Title: Idh2 – Isocitrate dehydrogenase [NADP], mitochondrial, Rattus norvegicus

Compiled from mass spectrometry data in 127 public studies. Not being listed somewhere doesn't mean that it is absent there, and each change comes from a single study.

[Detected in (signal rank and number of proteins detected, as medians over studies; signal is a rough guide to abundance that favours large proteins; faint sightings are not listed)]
left ventricle	rank 5 of 5400 (1 study)
right ventricle	rank 8 of 3200 (2 studies, 7 to 9)
left atrium	rank 12 of 5600 (1 study)
right atrium	rank 13 of 5700 (1 study)
heart	rank 14 of 2100 (14 studies, middle half 11 to 18)
atrial cardiomyocytes	rank 22 of 4400 (1 study)
heart ventricle	rank 18 of 2100 (1 study)
kidney tubules	rank 30 of 5900 (1 study)
heart left ventricle	rank 24 of 3000 (6 studies, 14 to 50)
glomerulus	rank 43 of 6200 (1 study)
kidney	rank 36 of 4000 (6 studies, 11 to 110)
cardiomyocytes	rank 38 of 3500 (4 studies, 6 to 62)
muscle	rank 31 of 1400 (1 study)
submandibular gland	rank 61 of 4700 (1 study)
primitive heart tube	rank 120 of 7100 (1 study)
cardiomyocyte-neuron co-culture	rank 72 of 2500 (1 study)
R28 cells	rank 99 of 4200 (1 study)
ovary	rank 83 of 2400 (1 study)
neurointermediate lobe of pituitary	rank 150 of 7400 (2 studies, 120 to 180)
bone marrow mesenchymal stromal cells	rank 160 of 7300 (1 study)
plantaris muscle	rank 72 of 1100 (1 study)
cardiac fibroblasts	rank 130 of 2800 (1 study)
NR8383 cells	rank 150 of 3700 (2 studies, 92 to 200)
INS-1E cells	rank 190 of 6300 (2 studies, 140 to 240)
skeletal muscle	rank 120 of 2600 (2 studies, 45 to 200)
cochlea	rank 120 of 2000 (1 study)
colon	rank 110 of 1800 (1 study)
trigeminal ganglion	rank 190 of 4800 (1 study)
gastrocnemius muscle	rank 54 of 400 (1 study)
Sertoli cells	rank 200 of 4400 (1 study)
ependymal cells	rank 100 of 1100 (1 study)
prostate	rank 200 of 3900 (1 study)
tibialis anterior muscle	rank 85 of 640 (1 study)
NR8383 macrophages	rank 140 of 1300 (1 study)
lung	rank 290 of 5100 (3 studies, 210 to 430)
frontal cortex	rank 310 of 5800 (2 studies, 310 to 320)
INS-1 cells	rank 370 of 5000 (1 study)
C6 cells	rank 170 of 1100 (2 studies, 140 to 200)
RCS cells	rank 310 of 3400 (1 study)
INS-1 832/13 cells	rank 300 of 3200 (1 study)
thymus	rank 340 of 3800 (1 study)
liver	rank 300 of 3000 (14 studies, middle half 180 to 360)
biotube graft	rank 220 of 1600 (1 study)
spleen	rank 300 of 2600 (1 study)
medial prefrontal cortex	rank 410 of 4500 (1 study)
medial amygdala	rank 430 of 4500 (1 study)
hippocampus	rank 440 of 4400 (9 studies, middle half 360 to 470)
cultured neuronal cells	rank 540 of 6300 (1 study)
heart primordium	rank 580 of 7200 (1 study)
spinal cord	rank 510 of 5500 (4 studies, 490 to 610)
cerebrospinal fluid	rank 220 of 990 (1 study)
lateral septum	rank 440 of 3800 (1 study)
astrocytes	rank 340 of 2200 (2 studies, 230 to 460)
visual cortex	rank 340 of 1900 (1 study)
brain	rank 470 of 3200 (9 studies, middle half 460 to 560)
primary hepatocytes	rank 400 of 2200 (1 study)
spinal dorsal horn	rank 350 of 1700 (1 study)
cortical neurons	rank 510 of 3300 (2 studies, 240 to 780)
neocortex	rank 520 of 3300 (1 study)
oligodendrocyte precursor cells	rank 540 of 3400 (1 study)
bronchoalveolar lavage fluid	rank 210 of 470 (1 study)
cerebellar white matter	rank 710 of 4900 (1 study)
cerebellum molecular layer	rank 820 of 5100 (1 study)
PC12 cells	rank 730 of 3700 (2 studies, 310 to 1100)
blood	rank 530 of 1400 (1 study)
nucleus accumbens	rank 1200 of 5900 (2 studies, 1100 to 1200)
cerebral cortex	rank 990 of 3900 (1 study)
testis	rank 960 of 3100 (3 studies, 610 to 2400)
urine	rank 840 of 1900 (1 study)
spermatids	rank 2100 of 4200 (1 study)

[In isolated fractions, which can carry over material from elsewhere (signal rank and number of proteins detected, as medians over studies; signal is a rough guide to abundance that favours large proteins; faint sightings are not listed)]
INS-1E cells, membranes	rank 34 of 9300 (1 study)
heart, mitochondria	rank 10 of 790 (1 study)
cardiomyocytes, membranes and myofilaments	rank 42 of 1500 (1 study)
right ventricle, mitochondria	rank 56 of 2500 (1 study)
kidney, mitochondria	rank 56 of 810 (1 study)
frontal cortex, synaptosomes	rank 250 of 6700 (1 study)
outer renal cortex, depleted of abundant proteins	rank 120 of 1500 (1 study)
juxtamedullary renal cortex, depleted of abundant proteins	rank 130 of 1500 (1 study)
L6 myoblasts, membranes	rank 370 of 6200 (1 study)
hippocampus, synaptosomes	rank 230 of 2100 (1 study)
prefrontal cortex, cytosol	rank 170 of 1200 (2 studies, 160 to 180)
prefrontal cortex, synaptosomes	rank 230 of 1800 (1 study)
INS-1E cells, nucleus	rank 690 of 9300 (1 study)
brain, synaptic vesicles	rank 420 of 3200 (1 study)
cultured neurons, membranes	rank 390 of 2300 (1 study)
hippocampus, synaptoneurosomes	rank 560 of 3800 (1 study)
striatum, membranes	rank 540 of 2400 (1 study)
INS-1E cells, cytoplasm	rank 1900 of 6800 (1 study)

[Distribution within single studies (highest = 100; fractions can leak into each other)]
right ventricle 100, left ventricle 94, right atrium 52, left atrium 45
heart 100, skeletal muscle 25, kidney 18, liver 4, down to testis 1
kidney 100, skeletal muscle 45, lung 17, testis 2
kidney 100, liver 20, brain 12, testis 4
fractions of INS-1E cells: membranes 100, whole 40, nucleus 14, cytoplasm 2

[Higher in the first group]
membrane-enriched fraction of rat L6 myoblast cell line differentiated into myotubes; 3 days of differentiation vs undifferentiated myoblasts: 1.4× (n=3)
membrane-enriched fraction of rat L6 myoblast cell line differentiated into myotubes; 7-day myotubes vs undifferentiated myoblasts: 1.9× (n=3)
rat PC12 cells (total cell lysate); ATG5 knockout vs wild type: quantified only in ATG5 KO (n=3)

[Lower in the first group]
neonatal rat ventricular myocytes in culture; Tbx18 transduction vs GFP transduction: 1.4× (n=5)
retina of Sprague Dawley rats with episcleral vein occlusion-induced elevated intraocular pressure; anti-HMGB1 antibody vs control IgG, intravitreal injection: quantified only in control IgG (n=5)

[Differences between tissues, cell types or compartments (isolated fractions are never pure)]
Rattus norvegicus brain; synaptic vesicle fraction vs synaptosome fraction: 3.4× lower (n=3)
Rattus norvegicus; brain vs liver: 1.6× lower (n=3)
Rattus norvegicus; C6 glioma cells vs astrocytes: 1.5× higher (n=11)
Rattus norvegicus; cardiac fibroblasts vs cardiomyocytes: 5.5× lower (n=3)
femoral bone tissue of rats; defect callus with scaffold vs contralateral bone, diabetic rats, 21 days: 1.8× higher (n=4)
Rattus norvegicus INS-1E cells; cytoplasm vs total lysate: 21× lower (n=3)
Rattus norvegicus INS-1E cells; membrane fraction vs total lysate: 2× higher (n=3)
Rattus norvegicus INS-1E cells; nucleus vs total lysate: 3.1× lower (n=3)
Rattus norvegicus; kidney vs lung: 6.4× higher (n=8, technical repeats)
Rattus norvegicus; kidney vs liver: 4.2× higher (n=3)
Rattus norvegicus; tubules vs glomeruli, after ex vivo perifusion: 2× higher (n=3)
heart tissue of rats; left atrium vs left ventricle: 2× lower (n=3)
Rattus norvegicus; liver vs brain: 2.3× higher (n=8, technical repeats)
Rattus norvegicus; lung vs kidney: 6.4× lower (n=4)
Rattus norvegicus; skeletal muscle vs liver, both fresh frozen: 41× higher (n=4)
heart tissue of rats; right atrium vs right ventricle: 1.9× lower (n=3)
Rattus norvegicus; skeletal muscle vs heart: 3.3× lower (n=8, technical repeats)
Rattus norvegicus; leg muscle vs kidney: 2× lower (n=4)
Rattus norvegicus; testis vs liver, both fresh frozen: 2.6× lower (n=4)
Rattus norvegicus; testis vs kidney: 47× lower (n=4)
Rattus norvegicus; testis vs liver: 3.8× lower (n=3)